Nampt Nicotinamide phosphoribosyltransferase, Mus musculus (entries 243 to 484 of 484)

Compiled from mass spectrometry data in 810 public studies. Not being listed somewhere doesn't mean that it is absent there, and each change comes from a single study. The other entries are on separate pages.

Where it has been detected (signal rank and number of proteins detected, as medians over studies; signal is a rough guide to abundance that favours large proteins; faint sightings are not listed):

cerebellum [no. 1400 of 4500 (10 studies, middle half 1200 to 1700)]
cerebrospinal fluid [no. 960 of 2000 (2 studies, 870 to 1100)]
small intestine epithelium [no. 1400 of 4200 (2 studies, 1300 to 1500)]
embryonic fibroblasts [no. 1700 of 5900 (22 studies, middle half 1300 to 1900)]
splenic CD4+ T cells [no. 890 of 1700 (1 study)]
retina [no. 1500 of 4400 (13 studies, middle half 1100 to 1600)]
pre-B cells [no. 1200 of 3000 (2 studies, 930 to 1500)]
prefrontal cortex [no. 1600 of 5600 (4 studies, 1100 to 1700)]
blastocyst [no. 1500 of 4400 (3 studies, 1000 to 2200)]
circle of Willis [no. 1400 of 4000 (1 study)]
pancreas [no. 1900 of 7400 (2 studies, 1800 to 2100)]
neural stem cells [no. 1400 of 4000 (3 studies, 470 to 2200)]
hippocampus [no. 1500 of 4300 (41 studies, middle half 1100 to 1700)]
corpus callosum [no. 1600 of 5100 (2 studies, 1300 to 1900)]
stomach [no. 2000 of 7700 (3 studies, 960 to 2100)]
astrocytes [no. 1900 of 6800 (2 studies, 1500 to 2300)]
Neuro-2a cells [no. 1900 of 6900 (3 studies, 1800 to 2900)]
cerebral microvessels [no. 1100 of 2300 (1 study)]
sperm [no. 1500 of 4200 (3 studies, 720 to 1600)]
MPC3 cells [no. 1200 of 2500 (1 study)]
naive CD8+ T cells [no. 1600 of 4700 (2 studies, 1300 to 1900)]
olfactory bulb [no. 1400 of 3600 (3 studies, 1300 to 2500)]
muscle satellite cells [no. 1200 of 2700 (1 study)]
Hoxb8-FL cells [no. 1200 of 2600 (1 study)]
brainstem [no. 1700 of 5000 (2 studies, 1400 to 2100)]
saliva [no. 1300 of 2700 (1 study)]
frontal cortex [no. 1800 of 5400 (2 studies, 1000 to 2600)]
pulmonary artery smooth muscle cells [no. 1200 of 2200 (1 study)]
tenocytes [no. 2000 of 6200 (1 study)]
dentate gyrus [no. 1500 of 3800 (2 studies, 1200 to 1900)]
muscle stem cells [no. 1900 of 5900 (2 studies, 1400 to 2500)]
lung tumor-derived cells [no. 1100 of 1800 (1 study)]
mammary tumor cells [no. 1400 of 2800 (2 studies, 1300 to 1400)]
morula [no. 1700 of 4300 (2 studies, 1300 to 2200)]
gastric epithelial cells [no. 1800 of 4400 (1 study)]
inhibitory forebrain neurons [no. 1600 of 3800 (1 study)]
kidney medullary cells [no. 1700 of 4200 (1 study)]
spinal cord [no. 1500 of 3300 (5 studies, 1100 to 2000)]
lens fiber cells [no. 1300 of 2300 (1 study)]
forepaw [no. 1600 of 3500 (1 study)]
intestinal crypts [no. 1700 of 4100 (1 study)]
blood basophils [no. 1700 of 3700 (1 study)]
urine [no. 1200 of 2000 (1 study)]
superior mesenteric artery [no. 1400 of 2400 (1 study)]
cortical cultures [no. 1800 of 4200 (1 study)]
oocytes [no. 1700 of 3900 (3 studies, 330 to 2000)]
fetal liver HSPCs [no. 1700 of 3800 (1 study)]
MIN6 cells [no. 2100 of 5600 (2 studies, 850 to 3400)]
mini-oocytes [no. 2200 of 6000 (1 study)]
primary neurons [no. 2800 of 9200 (1 study)]
Pfa1 embryonic fibroblasts [no. 1300 of 1900 (1 study)]
lymph node fibroblastic reticular cells [no. 1600 of 2800 (1 study)]
cortical cultures (Mus musculus with Human alphaherpesvirus 1) [no. 1900 of 4100 (1 study)]
Y1 cells [no. 1800 of 3400 (1 study)]
AML12 cells [no. 1900 of 4100 (3 studies, 1400 to 2100)]
Hepa 1-6 cells [no. 2400 of 6100 (2 studies, 1800 to 3000)]
granulosa cells [no. 1700 of 3200 (1 study)]
lens [no. 1700 of 3000 (2 studies, 1500 to 1800)]
colon epithelium (Mus musculus with Citrobacter rodentium) [no. 2500 of 6300 (1 study)]
hippocampal neurons [no. 2600 of 7300 (2 studies, 2100 to 3200)]
intestinal epithelial cells [no. 2700 of 7300 (1 study)]
KP-1 cells [no. 1900 of 3600 (1 study)]
late 2-cell embryo [no. 2400 of 5200 (2 studies, 1700 to 3100)]
NCU10K cells [no. 2000 of 3600 (1 study)]
full-grown oocytes [no. 2200 of 4200 (1 study)]
late 1-cell embryo [no. 2500 of 5200 (2 studies, 1900 to 3100)]
liver-recruited macrophages [no. 2300 of 4600 (1 study)]
pancreatic epithelial cells [no. 2600 of 5400 (1 study)]
C2C12 myotubes [no. 2700 of 5400 (2 studies, 910 to 4400)]
pancreatic ductal adenocarcinoma xenograft (Homo sapiens with Mus musculus) [no. 2000 of 2800 (1 study)]
mixed forebrain culture [no. 2300 of 3300 (1 study)]
primary myoblasts [no. 3200 of 6000 (1 study)]
calvarial osteoblasts [no. 2900 of 4800 (1 study)]
cardiac outflow tract [no. 3400 of 6200 (1 study)]
hepatoma cells [no. 4000 of 8600 (1 study)]
mammary xenograft tumor (Homo sapiens with Mus musculus) [no. 4500 of 8100 (1 study)]
hippocampal graft (Homo sapiens with Mus musculus) [no. 4500 of 7600 (1 study)]

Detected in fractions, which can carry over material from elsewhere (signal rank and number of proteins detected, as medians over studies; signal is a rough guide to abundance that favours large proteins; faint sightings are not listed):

brain microvessels, microvascular fragments [no. 230 of 9100 (1 study)]
gastrocnemius muscle, soluble fraction [no. 200 of 4300 (1 study)]
bone marrow-derived macrophages, culture medium [no. 170 of 1200 (1 study)]
pancreatic cancer cells, culture medium [no. 280 of 2800 (1 study)]
heart left ventricle, soluble fraction [no. 380 of 3800 (1 study)]
liver, cytoplasm [no. 590 of 6600 (1 study)]
bone marrow-derived macrophages, extracellular vesicles [no. 220 of 830 (1 study)]
skeletal muscle, cytosol [no. 290 of 1500 (1 study)]
heart, membranes [no. 540 of 4900 (1 study)]
MH-S cells, extracellular vesicles [no. 510 of 4300 (1 study)]
gonadal white adipocytes, culture medium [no. 660 of 6900 (1 study)]
brown adipose tissue, mitochondria [no. 530 of 4300 (1 study)]
bone marrow, cytoplasm [no. 750 of 7300 (1 study)]
cancer-associated fibroblasts, culture medium [no. 530 of 3400 (1 study)]
mesothelial cells, cytosol [no. 600 of 4200 (1 study)]
bone marrow neutrophils, neutrophil extracellular traps [no. 670 of 4600 (1 study)]
skeletal muscle, soluble fraction [no. 550 of 3100 (1 study)]
primary myoblasts, cytoplasm [no. 660 of 3800 (1 study)]
T-cell blasts, exosomes [no. 640 of 3500 (1 study)]
embryonic stem cells, cytosol [no. 630 of 3300 (1 study)]
9091 pancreatic cancer cells, culture medium [no. 580 of 2700 (1 study)]
small intestinal epithelial cells, cytosol [no. 800 of 4900 (1 study)]
hippocampus, cytosol [no. 1000 of 7800 (1 study)]
primary hepatocytes, culture medium [no. 620 of 2900 (1 study)]
liver, post-nuclear supernatant [no. 740 of 3800 (1 study)]
kidney, nuclear extract [no. 1000 of 7200 (1 study)]
kidney, extracted fraction [no. 590 of 2300 (1 study)]
hepatic stellate cells, cytosol [no. 730 of 3100 (1 study)]
bone marrow neutrophils, neutrophil extracellular traps (Mus musculus with SFTS virus) [no. 890 of 4200 (1 study)]
heart, decellularized extracellular matrix [no. 740 of 2600 (1 study)]
brain, synaptic vesicles [no. 810 of 3100 (1 study)]
astrocytes, culture medium [no. 850 of 3400 (1 study)]
cerebral cortex, cytosol [no. 1300 of 8200 (1 study)]
striatum, synaptosomes [no. 1400 of 7800 (1 study)]
stem cells, chromatin [no. 1100 of 4300 (1 study)]
T-cell blasts, T-cell immunological synaptosomes [no. 940 of 3300 (1 study)]
liver, nuclear extract [no. 1300 of 6500 (1 study)]
hippocampus, synaptosomes [no. 1500 of 8100 (1 study)]
embryonic stem cells, nucleus [no. 1100 of 4200 (1 study)]
embryonic stem cells, chromatin [no. 1300 of 5700 (2 studies, 860 to 1700)]
liver, membranes [no. 1000 of 3500 (1 study)]
bone marrow, membranes [no. 1700 of 8900 (1 study)]
lung, nuclear extract [no. 1600 of 7400 (1 study)]
C2C12 cells, cytoplasm [no. 1700 of 6900 (1 study)]
cerebral cortex, synaptosomes [no. 1900 of 8100 (1 study)]
cortical neuron soma, soma [no. 1600 of 5800 (1 study)]
cerebral cortex, synaptoneurosomes [no. 2100 of 8600 (1 study)]

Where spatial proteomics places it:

endoplasmic reticulum (UniProt gives nucleus and cytoplasm) [cortical neurons, primary neurons]
cytoplasm [liver]

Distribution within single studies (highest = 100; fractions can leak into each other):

left ventricle 100, right ventricle 91, right atrium 39, left atrium 34
podocytes 100, mesangial cells 52, glomerular endothelial cells 48
kidney 100, liver 63, brain 41
morula 100, 8-cell embryo 89, blastocyst 87, 4-cell embryo 76, down to MII oocytes 50
cultured microglia 100, BV-2 cells 78, microglia 19
kidney 100, liver 66, brain 33
heart 100, skeletal muscle 47, gonadal adipose tissue 39, subcutaneous white adipose tissue 37, down to brain 15
sciatic nerve 100, paw skin 73, dorsal root ganglion 56, dorsal spinal cord 43
fractions of neural stem cells: cytosol 100, whole 53, nucleus 6
fractions of 4T1 cells: large extracellular vesicles 100, 2800 g pellet 82, small extracellular vesicles 35, blebbisomes 34, down to motile vesicles 11

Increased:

LPS + IL-4 stimulation vs naive [primary B cells from mouse lymph nodes, activated in culture]: 2.8x (n=3)
activated vs naive [primary B cells from mouse lymph nodes]: 3.8x (n=3)
LPS and IL-4 (24 h) vs naive [CD19+ B cells sorted from lymph nodes of adult C57BL/6 mice]: 2.3x (n=3)
anti-CD40 (40 h) vs naive [B cells purified from lymph nodes of adult C57BL/6 mice]: 1.7x (n=3)
anti-CD40 + IL-4 (40 h) vs naive [B cells purified from lymph nodes of adult C57BL/6 mice]: 2.5x (n=3)
anti-IgM (40 h) vs naive [B cells purified from lymph nodes of adult C57BL/6 mice]: 5.1x (n=3)
anti-IgM + anti-CD40 (40 h) vs naive [B cells purified from lymph nodes of adult C57BL/6 mice]: 6.6x (n=3); this study has 2 more such comparisons
blastocyst vs full-grown oocyte [blastocysts from C57BL/6J female x PWK/PhJ male mice, cultured in vitro from 8-cell embryos vs full-grown oocytes of C57BL/6J female mice]: 2.6x (n=2)
5 days after Trypanosoma brucei brucei infection vs before infection, in haptoglobin-knockout mice [blood plasma of haptoglobin-knockout mice]: 7.2x (n=4)
GATA-2 -77 enhancer mutant vs wild type [FACS-sorted blood progenitor cells from mice]: 1.7x (n=3)
LPS (48 h) vs untreated, wild type [bone marrow-derived macrophages from mice]: 1.6x (n=3)
M1 polarisation vs M0, wild-type macrophages [conditioned medium (secretome) of cultured wild-type mouse bone marrow-derived macrophages]: 2.2x (n=4)
M1 polarisation vs M0, c-Rel knockout macrophages [conditioned medium (secretome) of cultured c-Rel knockout mouse bone marrow-derived macrophages]: 1.6x (n=4)
LPS (10 ng/ml, 24 h) vs untreated [bone marrow-derived macrophages differentiated in vitro with M-CSF from C57BL/6J mice]: 1.5x (n=4)
PGN4.9 nanoadjuvant vs no nanoadjuvant, in IL-4-polarised macrophages [bone marrow-derived macrophages from C57BL/6 mice differentiated in culture with M-CSF]: 1.6x (n=3)
interferon gamma vs untreated [cultured Kras-driven mouse cancer cells (PMXS vector control line)]: 1.7x (n=3)
CD3/CD28 stimulation for 48 h vs not stimulated, Foxk1 knockout [CD8+ T cells from wild-type mice]: 2.2x (n=4)
Cstb knockout vs wild type [cerebellar synaptosomes of postnatal day 14 mice]: 2.2x (n=5)
day 3 vs day 0 of reprogramming, wild-type [mouse embryonic fibroblasts and early iPSC colonies during reprogramming with Yamanaka factors]: 1.6x (n=3)
Dmxl1 and Dmxl2 double knockout vs control sgRNA [conditioned Opti-MEM medium (secretome) of doxycycline-induced Cas9 mouse embryonic fibroblasts]: 1.8x (n=5)
Lrrc58 siRNA B vs scramble siRNA [primary hepatocytes isolated from mouse liver, cultured]: 1.3x (n=5)
day 4 neutrophils vs day 0 progenitors, control cells [neutrophils differentiated from mouse Hoxb8 cells for 4 days vs mouse Hoxb8 cell-derived progenitors, before differentiation]: 1.9x (n=3)
LPS (24 h) vs untreated, in wild type cells [immortalized adult-derived mouse microglial (IMG) cells]: 1.7x (n=3)
LPS (24 h) vs untreated, in Kdm5b knockout cells [immortalized adult-derived mouse microglial (IMG) cells]: 1.6x (n=3)
differentiated enterocyte-like state (Wnt inhibition with IWP-2) vs crypt-like state (Wnt stimulation with CHIR99021) [mini-gut organoids grown from mouse Lgr5+ intestinal stem cells in Matrigel]: 2.3x (n=3)
differentiated (Wnt inhibition, IWP-2) vs crypt-like (Wnt stimulation, CHIR99021) [mini-gut organoids grown in Matrigel from mouse Lgr5+ intestinal stem cells]: 2.4x (n=3)
4 weeks vs 1 week of age [kidney of C57BL/6J mice]: 4.4x (n=10)
4 weeks vs 1 week of age [liver of C57BL/6J mice]: 1.8x (n=10)
450 mOsm/l medium vs 350 mOsm/l control, both at 37 °C [quiescent primary lung fibroblasts from mice, grown to confluence in culture]: 1.4x (n=2)
Neisseria OMVs (50 µg/mL, 24 h) vs PBS [mouse macrophages in culture]: 2.6x (n=3)
LPS (100 ng/ml, 24 h) vs untrained [macrophages differentiated in culture from mouse Hoxb8 progenitors with M-CSF]: 1.7x (n=4)
poly(I:C) (10 µg/ml, 24 h) vs untrained [macrophages differentiated in culture from mouse Hoxb8 progenitors with M-CSF]: 1.8x (n=4)
day 21 vs day 7 of osteogenic differentiation [matrix vesicles isolated from extracellular matrix of MC3T3-E1 mouse osteoblast cultures]: 1.4x (n=3)
osmotic stress (sucrose 450 mosm/L, 24 h) vs control medium, both mock transfected [mouse embryonic fibroblast (MEF) cells]: 1.5x (n=5)
APP NL-G-F knock-in vs wild type, 12 months old [CD11b-positive microglia isolated from cerebrum of mice]: 1.7x (n=3)
lean-mouse adipocyte EVs (ultracentrifugation) vs vehicle [SILAC heavy-labelled mouse MIN6 insulinoma cells]: 1.5x (n=4)
obese-mouse adipocyte EVs (ultracentrifugation) vs vehicle [SILAC heavy-labelled mouse MIN6 insulinoma cells]: 1.5x (n=4)
valinomycin with oleic acid vs valinomycin alone [mouse NIH-3T3 fibroblasts]: 2x (n=3)
anoxia vs normoxia, both in soft collagen matrix [NIH 3T3 mouse fibroblasts embedded in 3D collagen type I matrices]: 1.6x (n=3)
anoxia vs normoxia, both in stiff collagen matrix [NIH 3T3 mouse fibroblasts embedded in 3D collagen type I matrices]: 1.5x (n=3)
24 h 2D culture of primary hepatocytes vs whole liver [primary hepatocytes isolated from liver of adult male C57BL/6NTac mice and 2D-cultured vs liver of adult male C57BL/6NTac mice]: 1.7x (n=8)
IFN-γ activation vs resting [phagosomes isolated from RAW264.7 mouse macrophages]: 2.6x (n=3)
LPS vs untreated, in ROSA control knockout cells [RAW264.7-Dox-Cas9 mouse macrophage cells with Cas9 induced by doxycycline]: 1.5x (n=3)
4 weeks vs 1 week of age [spleen of C57BL/6J mice]: 2x (n=10)
NHWD870 (4 mg/kg, 3 weeks) vs untreated [testis of six-week-old male C57 mice]: 1.5x (n=3)

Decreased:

low-quality vs standard-quality feeder layer, medium at 6 h [conditioned medium of lethally irradiated mouse 3T3-J2 fibroblast feeder cells]: 5.2x (n=3)
low-quality vs standard-quality feeder layer, medium at 16 h [conditioned medium of lethally irradiated mouse 3T3-J2 fibroblast feeder cells]: 2.9x (n=3)
rapamycin vs no rapamycin, both with anti-IgM + anti-CD40 + IL-4 [primary B cells from mouse lymph nodes, activated in culture]: 1.5x (n=3)
TLR9 ligand added vs none, in wild-type B cells stimulated with anti-IgM and anti-CD40 [splenic CD23+ B cells from mice, purified and stimulated in vitro]: 1.7x (n=4)
TLR9 ligand added vs none, in Rock1 knockout B cells stimulated with anti-IgM and anti-CD40 [splenic CD23+ B cells from mice, purified and stimulated in vitro]: 1.7x (n=4)
high-fat diet vs normal chow diet [interscapular brown adipose tissue of mice]: 1.8x (n=4)
CD3/CD28 activation for 48 h vs non-stimulated, empty vector [primary CD4+ T cells from mice transduced with an empty vector]: 1.8x (n=4)
NAE1 knockout vs wild type [activated CD8+ T cells from mice]: 1.8x (n=4)
wild-type C. rodentium-attached cells (6 dpi) vs uninfected [EpCAM+ colonic epithelial cells sorted from distal colon of C57BL/6 mice]: 2.4x (n=3)
CRM12 C. rodentium-attached cells (6 dpi) vs uninfected [EpCAM+ colonic epithelial cells sorted from distal colon of C57BL/6 mice]: 2.7x (n=3)
C. rodentium-attached vs non-attached cells, CRM12 infection at 6 dpi [EpCAM+ colonic epithelial cells sorted from distal colon of C57BL/6 mice]: 1.6x (n=3)
CYLD-deficient vs wild-type, day 3 of reprogramming [mouse embryonic fibroblasts and early iPSC colonies during reprogramming with Yamanaka factors]: 2.7x (n=3)
CYLD-deficient vs wild-type, day 4 of reprogramming [mouse embryonic fibroblasts and early iPSC colonies during reprogramming with Yamanaka factors]: 3x (n=3)
Bud23 knockout (Mck-Cre) vs Cre-negative littermate control [hearts of 26-day-old Bud23 fl/fl mice]: 3.9x (n=3)
heterozygous Chchd10 mutant knock-in vs wild type [heart tissue of mice]: 1.5x (n=4)
cardiac-specific Cox10 knockout vs wild type [heart of young mice]: 1.6x (n=5)
Rbm20-R636Q homozygous (DCM) vs wild type, both given PBS [hearts of mice]: 1.8x (n=4)
Rbm20 P635L knock-in vs wild type [NP-40 soluble fraction of left ventricles of 14-17 week old mice]: 1.3x (n=6)
Rbm20 R636Q knock-in vs wild type [NP-40 soluble fraction of left ventricles of 14-17 week old mice]: 1.3x (n=6)
high-fat diet-induced obesity vs chow-fed control [inguinal white adipose tissue of adult male C57BL/6J mice]: 1.8x (n=5)
wild-type Citrobacter rodentium infection vs uninfected [intestinal epithelial cells isolated from the colon of mice]: 1.4x (n=2)
unilateral ureteral obstruction vs sham operation [kidney of adult mice]: 1.6x (n=5)
32 °C vs 37 °C, both in 350 mOsm/l medium [quiescent primary lung fibroblasts from mice, grown to confluence in culture]: 1.5x (n=2)
tirapazamine-resistant subline (kept in 5 µM tirapazamine) vs parental line [mouse MH22a hepatoma cells]: 1.3x (n=3)
postnatal day 5 vs day 2 [oocytes isolated from mouse ovaries]: 2.1x (n=6)
postnatal day 10 vs day 5 [oocytes isolated from mouse ovaries]: 2x (n=6)
postnatal day 15 vs day 10 [oocytes isolated from mouse ovaries]: 1.6x (n=6)
DMXAA (4 h) vs DMSO [serum-free conditioned medium of mouse RAW264.7 macrophage cells]: 1.7x (n=3)
Pkp2 conditional knockout vs control [right ventricle of mice]: 1.5x (n=5)
smooth muscle-specific LRP1 knockout vs wild type [superior mesenteric artery of 14-week-old mice]: 1.9x (n=4)

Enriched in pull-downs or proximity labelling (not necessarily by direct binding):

ATG7(2) pull-down vs empty vector pull-down [anti-FLAG pull-downs from Atg7 knockout mouse embryonic fibroblasts]: quantified only in ATG7(2) bait (n=3)
CLOCK pull-down vs IgG control, ZT7 [chromatin immunoprecipitates from formaldehyde-crosslinked liver of C57BL/6N mice]: 3.4x (n=4)
titin-BioID knock-in vs wild type [streptavidin pull-downs from quadriceps muscle of adult mice]: 5.3x (n=3)

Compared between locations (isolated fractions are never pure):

MoVes vs small EVs [extracellular vesicles from mouse 4T1 breast cancer cells]: 2.6x lower (n=3)
MoVes vs large EVs [extracellular vesicles from mouse 4T1 breast cancer cells]: 9.7x lower (n=3)
isolated brain endothelial cells vs full brain tissue [Mus musculus]: 5x higher (n=4)
GFP-positive interneurons vs GFP-negative cells, both from sham mice [Mus musculus]: 3.8x lower (n=6)
GFP-positive interneurons vs GFP-negative cells, both sham [Mus musculus]: 3.1x lower (n=6)
kidney vs brain [Mus musculus]: 2.4x higher (n=2)
kidney vs brain [Mus musculus]: 3x higher (n=2)
kidney vs liver, ZT4 [Mus musculus nuclear extract]: 1.5x higher (n=3)
kidney vs liver, ZT7 [Mus musculus nuclear extract]: 2.1x higher (n=3)
kidney vs liver, ZT10 [Mus musculus nuclear extract]: 1.5x higher (n=3)
left atrium vs left ventricle [heart tissue of mice]: 3x lower (n=3)
lobule layer 8 vs lobule layer 1 [hepatocytes sorted by CD73 and E-cadherin from mouse liver]: 2.1x higher (n=5)
liver vs brain [Mus musculus]: 1.5x higher (n=2)
liver vs brain [Mus musculus]: 2x higher (n=2)
lung vs liver, ZT10 [Mus musculus nuclear extract]: 2.4x lower (n=3)
nucleus vs whole cell input [mouse neural stem cells]: 8.2x lower (n=4)
nucleus vs cytosol [mouse neural stem cells]: 15x lower (n=4)
sorted mast cells vs total peritoneal exudate cells [Mus musculus]: 2.5x higher (n=6)
podocytes vs endothelial cells [Mus musculus]: 2.1x higher (n=5)
outer nuclear layer vs photoreceptor segments, in control mice [Mus musculus]: 2.1x higher (n=6)
right atrium vs right ventricle [heart tissue of mice]: 2.3x lower (n=3)
TIS vs parental cell lysate [Mus musculus T-cell blasts]: 1.7x lower (n=3)
exosomes vs parental cell lysate [Mus musculus T-cell blasts]: 3.5x lower (n=3)
TIS vs parental cell lysate [Mus musculus T-cell blasts]: 2.9x lower (n=3)
tendon vs muscle-tendon junction [soleus muscle of mice, dissected into parts]: 2x lower (n=4)

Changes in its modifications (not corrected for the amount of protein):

S398 phosphorylation (Q99KQ4): dexamethasone vs untreated, both insulin-stimulated [mouse 3T3-L1 adipocytes differentiated in culture]: 2.5x higher (n=4)
S398 phosphorylation (Q99KQ4): dexamethasone vs untreated, both unstimulated [mouse 3T3-L1 adipocytes differentiated in culture]: 2.4x higher (n=4)
S472 phosphorylation (Q99KQ4): 32 °C vs 37 °C, both in 350 mOsm/l medium [quiescent primary lung fibroblasts from mice, grown to confluence in culture]: 1.4x lower (n=2)